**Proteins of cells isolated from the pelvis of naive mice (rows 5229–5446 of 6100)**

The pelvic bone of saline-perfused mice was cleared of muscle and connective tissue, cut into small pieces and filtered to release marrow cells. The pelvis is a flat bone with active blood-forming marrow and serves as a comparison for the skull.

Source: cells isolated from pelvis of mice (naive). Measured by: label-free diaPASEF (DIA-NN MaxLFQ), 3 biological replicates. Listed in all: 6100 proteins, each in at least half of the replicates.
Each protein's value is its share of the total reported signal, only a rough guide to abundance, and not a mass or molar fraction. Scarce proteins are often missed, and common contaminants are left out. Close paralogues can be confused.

| rank | gene | accession | protein name | amount (ppm) | found in |
| --- | --- | --- | --- | --- | --- |
| 5229 | Bcl2l11 | O54918 | Bcl-2-like protein 11 | 13 | 3/3 |
| 5230 | Naip2 | Q9QUK4 | Baculoviral IAP repeat-containing protein 1b | 13 | 3/3 |
| 5231 | Phactr2 | B1AVP0 | Phosphatase and actin regulator | 13 | 3/3 |
| 5232 | Ly6d | P35459 | Lymphocyte antigen 6D | 13 | 3/3 |
| 5233 | Nfat5 | Q9WV30 | Nuclear factor of activated T-cells 5 | 13 | 2/3 |
| 5234 | Snip1 | Q8BIZ6 | Smad nuclear-interacting protein 1 | 13 | 3/3 |
| 5235 | Carnmt1 | Q80UY1 | Carnosine N-methyltransferase | 13 | 3/3 |
| 5236 | Mknk1 | O08605 | MAP kinase-interacting serine/threonine-protein kinase 1 | 13 | 3/3 |
| 5237 | Kif1b | Q60575 | Kinesin-like protein KIF1B | 13 | 2/3 |
| 5238 | Baiap2 | Q8BKX1 | BAR/IMD domain-containing adapter protein 2 | 13 | 3/3 |
| 5239 | Ybx1 | P62960 | Y-box-binding protein 1 | 13 | 3/3 |
| 5240 | Hax1 | O35387 | HCLS1-associated protein X-1 | 13 | 2/3 |
| 5241 | Cnnm3 | Q32NY4 | Metal transporter CNNM3 | 13 | 3/3 |
| 5242 | Spin1 | Q61142 | Spindlin-1 | 13 | 3/3 |
| 5243 | Tmco1 | Q921L3 | Calcium load-activated calcium channel | 13 | 2/3 |
| 5244 | Gamt | O35969 | Guanidinoacetate N-methyltransferase | 13 | 3/3 |
| 5245 | Tmem104 | Q3TB48 | Transmembrane protein 104 | 13 | 2/3 |
| 5246 | Q3U6N9 | Q3U6N9 | UPF0488 protein C8orf33 homolog | 13 | 3/3 |
| 5247 | Eri3 | Q8C460 | ERI1 exoribonuclease 3 | 13 | 2/3 |
| 5248 | Dusp3 | Q9D7X3 | Dual specificity protein phosphatase 3 | 13 | 3/3 |
| 5249 | D17h6s53e | Q9Z1R4 | Uncharacterized protein C6orf47 homolog | 13 | 3/3 |
| 5250 | Pacc1 | Q9D771 | Proton-activated chloride channel | 13 | 3/3 |
| 5251 | Tsc2 | Q61037 | Tuberin | 13 | 2/3 |
| 5252 | Tnrc6b | Q8BKI2 | Trinucleotide repeat-containing gene 6B protein | 13 | 3/3 |
| 5253 | Dgat1 | Q9Z2A7 | Diacylglycerol O-acyltransferase 1 | 13 | 3/3 |
| 5254 | Kng1 | O08677 | Kininogen-1 | 13 | 2/3 |
| 5255 | Dapk2 | Q8VDF3 | Death-associated protein kinase 2 | 13 | 3/3 |
| 5256 | Blnk | Q9QUN3 | B-cell linker protein | 13 | 3/3 |
| 5257 | Usp3 | Q91W36 | Ubiquitin carboxyl-terminal hydrolase 3 | 13 | 3/3 |
| 5258 | Maz | P56671 | Myc-associated zinc finger protein | 12 | 3/3 |
| 5259 | Mark3 | Q03141 | MAP/microtubule affinity-regulating kinase 3 | 12 | 2/3 |
| 5260 | Snx30 | Q8CE50 | Sorting nexin-30 | 12 | 3/3 |
| 5261 | Gde1 | Q9JL56 | Glycerophosphodiester phosphodiesterase 1 | 12 | 3/3 |
| 5262 | Mylk2 | Q8VCR8 | Myosin light chain kinase 2, skeletal/cardiac muscle | 12 | 2/3 |
| 5263 | Dhx29 | Q6PGC1 | ATP-dependent RNA helicase DHX29 | 12 | 3/3 |
| 5264 | Daxx | O35613 | Death domain-associated protein 6 | 12 | 2/3 |
| 5265 | Gga2 | Q6P5E6 | ADP-ribosylation factor-binding protein GGA2 | 12 | 2/3 |
| 5266 | Dpp4 | P28843 | Dipeptidyl peptidase 4 | 12 | 3/3 |
| 5267 | Cenpf | E9Q3P4 | Centromere protein F | 12 | 3/3 |
| 5268 | Ggct | Q9D7X8 | Gamma-glutamylcyclotransferase | 12 | 3/3 |
| 5269 | Elac2 | Q80Y81 | Zinc phosphodiesterase ELAC protein 2 | 12 | 3/3 |
| 5270 | Tinagl1 | Q99JR5 | Tubulointerstitial nephritis antigen-like | 12 | 3/3 |
| 5271 | Q8K039 | Q8K039 | Uncharacterized protein KIAA1143 homolog | 12 | 3/3 |
| 5272 | LRWD1 | Q8BUI3 | Leucine-rich repeat and WD repeat-containing protein 1 | 12 | 3/3 |
| 5273 | Zmynd11 | Q8R5C8 | Zinc finger MYND domain-containing protein 11 | 12 | 3/3 |
| 5274 | Azi2 | Q9QYP6 | 5-azacytidine-induced protein 2 | 12 | 3/3 |
| 5275 | Degs1 | O09005 | Sphingolipid delta(4)-desaturase DES1 | 12 | 2/3 |
| 5276 | Fancd2 | Q80V62 | Fanconi anemia group D2 protein homolog | 12 | 3/3 |
| 5277 | Hps3 | Q91VB4 | BLOC-2 complex member HPS3 | 12 | 2/3 |
| 5278 | Naa12 | Q9CQX6 | N(alpha)-acetyltransferase 12, NatA catalytic subunit | 12 | 2/3 |
| 5279 | Inpp5k | Q8C5L6 | Inositol polyphosphate 5-phosphatase K | 12 | 3/3 |
| 5280 | Cradd | O88843 | Death domain-containing protein CRADD | 12 | 3/3 |
| 5281 | Casq2 | O09161 | Calsequestrin-2 | 12 | 2/3 |
| 5282 | Klhl25 | Q8R2P1 | Kelch-like protein 25 | 12 | 2/3 |
| 5283 | Chd1l | Q9CXF7 | Chromodomain-helicase-DNA-binding protein 1-like | 12 | 3/3 |
| 5284 | Mipep | A6H611 | Mitochondrial intermediate peptidase | 12 | 2/3 |
| 5285 | Gzma | P11032 | Granzyme A | 12 | 3/3 |
| 5286 | Ezh2 | Q61188 | Histone-lysine N-methyltransferase EZH2 | 12 | 3/3 |
| 5287 | Engase | Q8BX80 | Cytosolic endo-beta-N-acetylglucosaminidase | 12 | 3/3 |
| 5288 | Prkrip1 | Q9CWV6 | PRKR-interacting protein 1 | 12 | 3/3 |
| 5289 | Btd | Q8CIF4 | Biotinidase | 12 | 2/3 |
| 5290 | Pdxp | P60487 | Chronophin | 12 | 2/3 |
| 5291 | Hbs1l | Q69ZS7 | HBS1-like protein | 12 | 3/3 |
| 5292 | Znf22 | Q9ERU3 | Zinc finger protein 22 | 12 | 2/3 |
| 5293 | Ubp1 | Q811S7 | Upstream-binding protein 1 | 12 | 3/3 |
| 5294 | Rmdn1 | Q9DCV4 | Regulator of microtubule dynamics protein 1 | 12 | 3/3 |
| 5295 | Hmgxb4 | Q80Y32 | HMG box domain-containing 4 | 12 | 3/3 |
| 5296 | Dph2 | Q9CR25 | 2-(3-amino-3-carboxypropyl)histidine synthase subunit 2 | 12 | 2/3 |
| 5297 | Ttf2 | Q5NC05 | Transcription termination factor 2 | 12 | 3/3 |
| 5298 | Ell | O08856 | RNA polymerase II elongation factor ELL | 12 | 2/3 |
| 5299 | Gsta4 | P24472 | Glutathione S-transferase A4 | 12 | 2/3 |
| 5300 | Mrps35 | Q8BJZ4 | Small ribosomal subunit protein mS35 | 12 | 3/3 |
| 5301 | Ttc13 | A0A1L1SSC7 | Tetratricopeptide repeat domain 13 | 12 | 2/3 |
| 5302 | Mrps24 | Q9CQV5 | Small ribosomal subunit protein uS3m | 12 | 2/3 |
| 5303 | Mtss1 | Q8R1S4 | Protein MTSS 1 | 12 | 3/3 |
| 5304 | Ino80c | Q8BHA0 | INO80 complex subunit C | 12 | 3/3 |
| 5305 | F8a1 | Q00558 | 40-kDa huntingtin-associated protein | 12 | 3/3 |
| 5306 | Noc3l | Q8VI84 | Nucleolar complex protein 3 homolog | 12 | 2/3 |
| 5307 | Pdcd2 | P46718 | Programmed cell death protein 2 | 12 | 3/3 |
| 5308 | Coq4 | Q8BGB8 | Ubiquinone biosynthesis protein COQ4 homolog, mitochondrial | 12 | 3/3 |
| 5309 | Eif2ak3 | Q9Z2B5 | Eukaryotic translation initiation factor 2-alpha kinase 3 | 12 | 3/3 |
| 5310 | Fbxo3 | Q9DC63 | F-box only protein 3 | 12 | 2/3 |
| 5311 | Mta1 | Q8K4B0 | Metastasis-associated protein MTA1 | 12 | 3/3 |
| 5312 | Fkbp7 | O54998 | Peptidyl-prolyl cis-trans isomerase FKBP7 | 12 | 3/3 |
| 5313 | Frmd4a | Q8BIE6 | FERM domain-containing protein 4A | 12 | 2/3 |
| 5314 | Wdr48 | Q8BH57 | WD repeat-containing protein 48 | 12 | 2/3 |
| 5315 | Sphk2 | Q9JIA7 | Sphingosine kinase 2 | 12 | 3/3 |
| 5316 | Mtmr6 | Q8VE11 | Phosphatidylinositol-3,5-bisphosphate 3-phosphatase MTMR6 | 12 | 3/3 |
| 5317 | Ube2t | Q9CQ37 | Ubiquitin-conjugating enzyme E2 T | 12 | 3/3 |
| 5318 | Mup17 | B5X0G2 | Major urinary protein 17 | 12 | 3/3 |
| 5319 | Polr3c | Q9D483 | DNA-directed RNA polymerase III subunit RPC3 | 12 | 3/3 |
| 5320 | Kif14 | L0N7N1 | Kinesin-like protein KIF14 | 12 | 3/3 |
| 5321 | Csnk1g2/Csnk1g3 | Q8BVP5 | Casein kinase I isoform gamma-2 | 12 | 3/3 |
| 5322 | Cxcl12 | P40224 | Stromal cell-derived factor 1 | 12 | 2/3 |
| 5323 | Bptf | A2A654 | Bromodomain PHD finger transcription factor | 12 | 3/3 |
| 5324 | Sfxn2 | Q925N2 | Sideroflexin-2 | 12 | 3/3 |
| 5325 | Dnajc24 | Q91ZF0 | DnaJ homolog subfamily C member 24 | 12 | 3/3 |
| 5326 | Gtpbp3 | Q923K4 | 5-taurinomethyluridine-[tRNA] synthase subunit GTPB3, mitochondrial | 12 | 3/3 |
| 5327 | Siae | P70665 | Sialate O-acetylesterase | 12 | 3/3 |
| 5328 | Wdr45b | Q9CR39 | WD repeat domain phosphoinositide-interacting protein 3 | 12 | 3/3 |
| 5329 | Prelid1 | Q8R107 | PRELI domain-containing protein 1, mitochondrial | 12 | 2/3 |
| 5330 | Nid1 | P10493 | Nidogen-1 | 12 | 2/3 |
| 5331 | Kmt5c | Q6Q783 | Histone-lysine N-methyltransferase KMT5C | 12 | 3/3 |
| 5332 | Ptpn22 | P29352 | Tyrosine-protein phosphatase non-receptor type 22 | 12 | 2/3 |
| 5333 | Tbc1d9b | Q5SVR0 | TBC1 domain family member 9B | 12 | 2/3 |
| 5334 | Ints7 | Q7TQK1 | Integrator complex subunit 7 | 12 | 3/3 |
| 5335 | Pgbd1 | E9Q492 | PiggyBac transposable element-derived 1 | 12 | 2/3 |
| 5336 | Pdlim3 | O70209 | PDZ and LIM domain protein 3 | 12 | 3/3 |
| 5337 | Ctu1 | Q99J10 | Cytoplasmic tRNA 2-thiolation protein 1 | 12 | 3/3 |
| 5338 | Abcd2 | Q61285 | ATP-binding cassette sub-family D member 2 | 12 | 2/3 |
| 5339 | Casp9 | Q8C3Q9 | Caspase-9 | 12 | 3/3 |
| 5340 | Fhit | O89106 | Bis(5'-adenosyl)-triphosphatase | 12 | 2/3 |
| 5341 | Kif1c | O35071 | Kinesin-like protein KIF1C | 12 | 2/3 |
| 5342 | Dnajb12 | Q9QYI4 | DnaJ homolog subfamily B member 12 | 12 | 3/3 |
| 5343 | Kdm5a | Q3UXZ9 | Lysine-specific demethylase 5A | 12 | 3/3 |
| 5344 | Srcap | A0A087WQ44 | Snf2-related CREBBP activator protein | 12 | 3/3 |
| 5345 | Rnf128 | Q9D304 | E3 ubiquitin-protein ligase RNF128 | 12 | 2/3 |
| 5346 | Pank4 | Q80YV4 | 4'-phosphopantetheine phosphatase | 12 | 3/3 |
| 5347 | Fam98c | E9PYD1 | Family with sequence similarity 98, member C | 12 | 2/3 |
| 5348 | Ric1 | Q69ZJ7 | Guanine nucleotide exchange factor subunit RIC1 | 12 | 3/3 |
| 5349 | Itprid2 | Q922B9 | Protein ITPRID2 | 12 | 3/3 |
| 5350 | Llph | Q9D945 | Protein LLP homolog | 12 | 2/3 |
| 5351 | Pold3 | Q9EQ28 | DNA polymerase delta subunit 3 | 12 | 2/3 |
| 5352 | Srek1 | Q8BZX4 | Splicing regulatory glutamine/lysine-rich protein 1 | 12 | 2/3 |
| 5353 | Usp35 | M0QWN7 | Ubiquitin-specific peptidase 35 | 12 | 2/3 |
| 5354 | Retreg2 | Q6NS82 | Reticulophagy regulator 2 | 12 | 3/3 |
| 5355 | Ppil3 | Q9D6L8 | Peptidyl-prolyl cis-trans isomerase-like 3 | 12 | 3/3 |
| 5356 | Sytl1 | Q99N80 | Synaptotagmin-like protein 1 | 12 | 3/3 |
| 5357 | Mettl16 | Q9CQG2 | RNA N(6)-adenosine-methyltransferase METTL16 | 12 | 3/3 |
| 5358 | Mtr | A6H5Y3 | Methionine synthase | 12 | 3/3 |
| 5359 | Arih2 | Q9Z1K6 | E3 ubiquitin-protein ligase ARIH2 | 12 | 3/3 |
| 5360 | Sdf2 | Q9DCT5 | Stromal cell-derived factor 2 | 12 | 3/3 |
| 5361 | Mpi | Q924M7 | Mannose-6-phosphate isomerase | 12 | 3/3 |
| 5362 | Wdr90 | Q6ZPG2 | WD repeat-containing protein 90 | 12 | 3/3 |
| 5363 | Srpk1 | O70551 | SRSF protein kinase 1 | 12 | 3/3 |
| 5364 | Plscr3 | Q9JIZ9 | Phospholipid scramblase 3 | 12 | 2/3 |
| 5365 | Kbtbd7 | G5E8C2 | Kelch repeat and BTB (POZ) domain-containing 7 | 12 | 3/3 |
| 5366 | Dzip1 | Q8BMD2 | Cilium assembly protein DZIP1 | 12 | 2/3 |
| 5367 | Ankrd46 | Q8BTZ5 | Ankyrin repeat domain-containing protein 46 | 12 | 3/3 |
| 5368 | Gps2 | Q921N8 | G protein pathway suppressor 2 | 12 | 3/3 |
| 5369 | Akap8l | Q9R0L7 | A-kinase anchor protein 8-like | 12 | 3/3 |
| 5370 | Cdkn2aipnl | Q9D211 | CDKN2AIP N-terminal-like protein | 12 | 2/3 |
| 5371 | Mrc2 | Q64449 | C-type mannose receptor 2 | 12 | 3/3 |
| 5372 | Snapin | Q9Z266 | SNARE-associated protein Snapin | 12 | 3/3 |
| 5373 | Esf1 | Q3V1V3 | ESF1 homolog | 12 | 3/3 |
| 5374 | Nfatc1 | O88942 | Nuclear factor of activated T-cells, cytoplasmic 1 | 12 | 3/3 |
| 5375 | Samd1 | D3YXK1 | Sterile alpha motif domain-containing protein 1 | 11 | 3/3 |
| 5376 | Abcc4 | E9Q236 | ATP-binding cassette sub-family C member 4 | 11 | 3/3 |
| 5377 | Noc2l | Q9WV70 | Nucleolar complex protein 2 homolog | 11 | 2/3 |
| 5378 | Rapgef1 | Q3UHC1 | Rap guanine nucleotide exchange factor (GEF) 1 | 11 | 3/3 |
| 5379 | Abcb8 | Q9CXJ4 | Mitochondrial potassium channel ATP-binding subunit | 11 | 2/3 |
| 5380 | Unc80 | Q8BLN6 | Protein unc-80 homolog | 11 | 2/3 |
| 5381 | Tfb1m | Q8JZM0 | Dimethyladenosine transferase 1, mitochondrial | 11 | 3/3 |
| 5382 | Asap2 | Q7SIG6 | Arf-GAP with SH3 domain, ANK repeat and PH domain-containing protein 2 | 11 | 2/3 |
| 5383 | Mtnd5 | P03921 | NADH-ubiquinone oxidoreductase chain 5 | 11 | 2/3 |
| 5384 | Map7d2 | A2AG50 | MAP7 domain-containing protein 2 | 11 | 2/3 |
| 5385 | Smg5 | Q6ZPY2 | Nonsense-mediated mRNA decay factor SMG5 | 11 | 3/3 |
| 5386 | Esco2 | Q8CIB9 | N-acetyltransferase ESCO2 | 11 | 2/3 |
| 5387 | Alkbh6 | Q8K2U2 | Probable RNA/DNA demethylase ALKBH6 | 11 | 2/3 |
| 5388 | Scaf4 | Q7TSH6 | SR-related and CTD-associated factor 4 | 11 | 2/3 |
| 5389 | Ppan | Q91YU8 | Suppressor of SWI4 1 homolog | 11 | 3/3 |
| 5390 | Lbh | Q9CX60 | Protein LBH | 11 | 3/3 |
| 5391 | Limk2 | O54785 | LIM domain kinase 2 | 11 | 2/3 |
| 5392 | Abhd17a | Q99JW1 | Alpha/beta hydrolase domain-containing protein 17A | 11 | 3/3 |
| 5393 | Xirp2 | Q4U4S6 | Xin actin-binding repeat-containing protein 2 | 11 | 3/3 |
| 5394 | Cenpt | Q3TJM4 | Centromere protein T | 11 | 3/3 |
| 5395 | Ddx56 | Q9D0R4 | Probable ATP-dependent RNA helicase DDX56 | 11 | 2/3 |
| 5396 | Bloc1s1 | O55102 | Biogenesis of lysosome-related organelles complex 1 subunit 1 | 11 | 3/3 |
| 5397 | Ace | P09470 | Angiotensin-converting enzyme | 11 | 2/3 |
| 5398 | Tdrd3 | Q91W18 | Tudor domain-containing protein 3 | 11 | 2/3 |
| 5399 | Slc7a5 | Q9Z127 | Large neutral amino acids transporter small subunit 1 | 11 | 3/3 |
| 5400 | Zap70 | P43404 | Tyrosine-protein kinase ZAP-70 | 11 | 3/3 |
| 5401 | Aspn | Q99MQ4 | Asporin | 11 | 3/3 |
| 5402 | Cops7b | Q8BV13 | COP9 signalosome complex subunit 7b | 11 | 3/3 |
| 5403 | Jpt1 | P97825 | Jupiter microtubule associated homolog 1 | 11 | 3/3 |
| 5404 | Setd7 | Q8VHL1 | Histone-lysine N-methyltransferase SETD7 | 11 | 3/3 |
| 5405 | Trim21 | Q62191 | E3 ubiquitin-protein ligase TRIM21 | 11 | 3/3 |
| 5406 | Zbtb16 | Q3UQ17 | Zinc finger and BTB domain-containing 16 | 11 | 2/3 |
| 5407 | Srbd1 | Q497V5 | S1 RNA-binding domain-containing protein 1 | 11 | 3/3 |
| 5408 | Utp6 | Q8VCY6 | U3 small nucleolar RNA-associated protein 6 homolog | 11 | 3/3 |
| 5409 | Ube2j1 | Q9JJZ4 | Ubiquitin-conjugating enzyme E2 J1 | 11 | 3/3 |
| 5410 | Abt1 | Q9QYL7 | Activator of basal transcription 1 | 11 | 3/3 |
| 5411 | Dynlt1 | P51807 | Dynein light chain Tctex-type 1 | 11 | 3/3 |
| 5412 | Nudt7 | Q99P30 | Peroxisomal coenzyme A diphosphatase NUDT7 | 11 | 3/3 |
| 5413 | Trafd1 | Q3UDK1 | TRAF-type zinc finger domain-containing protein 1 | 11 | 2/3 |
| 5414 | Gmpr | Q9DCZ1 | GMP reductase 1 | 11 | 3/3 |
| 5415 | Psme4 | Q5SSW2 | Proteasome activator complex subunit 4 | 11 | 3/3 |
| 5416 | Rsbn1 | Q80T69 | Lysine-specific demethylase 9 | 11 | 2/3 |
| 5417 | Med17 | Q8VCD5 | Mediator of RNA polymerase II transcription subunit 17 | 11 | 3/3 |
| 5418 | Pir | Q9D711 | Pirin | 11 | 3/3 |
| 5419 | Stx17 | Q9D0I4 | Syntaxin-17 | 11 | 3/3 |
| 5420 | Trim12a | Q99PQ1 | Tripartite motif-containing protein 12A | 11 | 3/3 |
| 5421 | Pigq | Q9QYT7 | Phosphatidylinositol N-acetylglucosaminyltransferase subunit Q | 11 | 3/3 |
| 5422 | Entpd5 | Q9WUZ9 | Ectonucleoside triphosphate diphosphohydrolase 5 | 11 | 3/3 |
| 5423 | Gatc | Q8CBY0 | Glutamyl-tRNA(Gln) amidotransferase subunit C, mitochondrial | 11 | 2/3 |
| 5424 | Runx2 | Q08775 | Runt-related transcription factor 2 | 11 | 3/3 |
| 5425 | Pgghg | Q8BP56 | Protein-glucosylgalactosylhydroxylysine glucosidase | 11 | 2/3 |
| 5426 | Crtc3 | Q91X84 | CREB-regulated transcription coactivator 3 | 11 | 3/3 |
| 5427 | St3gal2 | Q11204 | CMP-N-acetylneuraminate-beta-galactosamide-alpha-2,3-sialyltransferase 2 | 11 | 2/3 |
| 5428 | Rgs12 | Q8CGE9 | Regulator of G-protein signaling 12 | 11 | 3/3 |
| 5429 | Vkorc1l1 | Q6TEK5 | Vitamin K epoxide reductase complex subunit 1-like protein 1 | 11 | 3/3 |
| 5430 | Helz2 | E9QAM5 | 3'-5' exoribonuclease HELZ2 | 11 | 3/3 |
| 5431 | Coq8b | Q566J8 | Atypical kinase COQ8B, mitochondrial | 11 | 3/3 |
| 5432 | Rrp7a | Q9D1C9 | Ribosomal RNA-processing protein 7 homolog A | 11 | 3/3 |
| 5433 | Rab11fip5 | Q8R361 | Rab11 family-interacting protein 5 | 11 | 3/3 |
| 5434 | Kcnd1 | Q03719 | A-type voltage-gated potassium channel KCND1 | 11 | 2/3 |
| 5435 | Lrch3 | Q8BVU0 | DISP complex protein LRCH3 | 11 | 3/3 |
| 5436 | Bank1 | Q80VH0 | B-cell scaffold protein with ankyrin repeats | 11 | 3/3 |
| 5437 | Ankh | Q9JHZ2 | Mineralization regulator ANKH | 11 | 2/3 |
| 5438 | Adrb2 | P18762 | Beta-2 adrenergic receptor | 11 | 2/3 |
| 5439 | Hip1 | Q8VD75 | Huntingtin-interacting protein 1 | 11 | 3/3 |
| 5440 | Orc4 | O88708 | Origin recognition complex subunit 4 | 11 | 3/3 |
| 5441 | Pecam1 | Q08481 | Platelet endothelial cell adhesion molecule | 11 | 3/3 |
| 5442 | Dmd | P11531 | Dystrophin | 11 | 2/3 |
| 5443 | Plk1 | Q07832 | Serine/threonine-protein kinase PLK1 | 11 | 2/3 |
| 5444 | Fam20b | Q8VCS3 | Glycosaminoglycan xylosylkinase | 11 | 3/3 |
| 5445 | Ngdn | Q9DB96 | Neuroguidin | 11 | 2/3 |
| 5446 | Rnf14 | Q9JI90 | E3 ubiquitin-protein ligase RNF14 | 11 | 3/3 |